# HSPH1 (Heat shock protein 105 kDa), Sus scrofa

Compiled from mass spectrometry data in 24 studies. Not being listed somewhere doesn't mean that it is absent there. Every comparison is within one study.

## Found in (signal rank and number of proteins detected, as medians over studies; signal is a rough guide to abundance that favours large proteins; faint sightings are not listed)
cerebral cortex | #160 of 4600 (1 study)
caudate nucleus | #180 of 5100 (1 study)
pituitary gland | #410 of 6400 (1 study)
endometrium | #410 of 5100 (1 study)
anterior pituitary cells | #620 of 6400 (1 study)
jejunum (Sus scrofa domesticus with Porcine epidemic diarrhea virus) | #300 of 1300 (1 study)
oocytes | #520 of 1700 (1 study)
jejunum | #740 of 3500 (1 study)
cecum | #780 of 3500 (1 study)
IPEC-J2 cells (Sus scrofa with Salmonella enterica) | #610 of 2100 (1 study)
pancreatic ductal organoids | #1200 of 8300 (1 study)
peripheral blood mononuclear cells | #720 of 2800 (1 study)
jejunum | #520 of 1300 (1 study)
airway leukocytes | #790 of 2400 (1 study)
ileum | #970 of 3300 (1 study)
granulosa cells | #1100 of 3700 (2 studies, 470 to 1700)
duodenum | #1100 of 3500 (1 study)
IPEC-J2 cells | #820 of 2000 (1 study)
artery | #860 of 2100 (1 study)
pancreas | #1500 of 6500 (2 studies, 1400 to 1700)
liver | #1400 of 5600 (1 study)
distal colon | #1100 of 3200 (1 study)
lung lower lobe | #1100 of 3200 (1 study)
lung upper lobe | #1100 of 2900 (1 study)
stomach fundus | #1100 of 2400 (1 study)
lung | #1700 of 4200 (2 studies, 1100 to 2200)
breast | #1300 of 2200 (1 study)
proximal colon | #1800 of 3500 (1 study)
left ventricle | #2200 of 5000 (1 study)
right atrium | #2300 of 5200 (1 study)
kidney | #2000 of 3300 (1 study)
left atrium | #2600 of 5200 (1 study)
right ventricle | #2600 of 5000 (1 study)
stomach pylorus | #2100 of 3000 (1 study)
heart left ventricle | #2300 of 3500 (1 study)
lung | #2700 of 4600 (1 study)
longissimus dorsi muscle | #3500 of 5100 (1 study)

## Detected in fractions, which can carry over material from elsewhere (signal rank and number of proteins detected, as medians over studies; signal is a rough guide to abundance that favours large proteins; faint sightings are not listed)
artery, decellularized extracellular matrix | #200 of 2400 (1 study)

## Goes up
PEDV infection vs uninfected control [jejunum of 7-day-old piglets]: 2x (n=7)